**Xenopus laevis ybx2-b, Y-box-binding protein 2-B**

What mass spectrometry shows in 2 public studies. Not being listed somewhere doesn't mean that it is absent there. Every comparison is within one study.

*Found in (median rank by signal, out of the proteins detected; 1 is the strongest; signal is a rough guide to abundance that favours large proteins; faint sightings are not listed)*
oocytes | no. 180 of 5100 (1 study)

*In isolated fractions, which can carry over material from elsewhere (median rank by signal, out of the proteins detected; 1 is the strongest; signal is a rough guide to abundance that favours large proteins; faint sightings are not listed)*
egg extract, sucrose gradient fraction | no. 54 of 2000 (1 study)

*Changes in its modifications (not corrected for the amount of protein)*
S85 phosphorylation (P45441): progesterone-matured Xenopus laevis oocytes injected with HA-TRIM21 mRNA; Gwl depletion vs control antibody, 4 h after germinal vesicle breakdown: 25x lower (n=5)
Y178 phosphorylation (P45441): progesterone-matured Xenopus laevis oocytes injected with HA-TRIM21 mRNA; Gwl depletion vs control antibody, 4 h after germinal vesicle breakdown: 12x higher (n=5)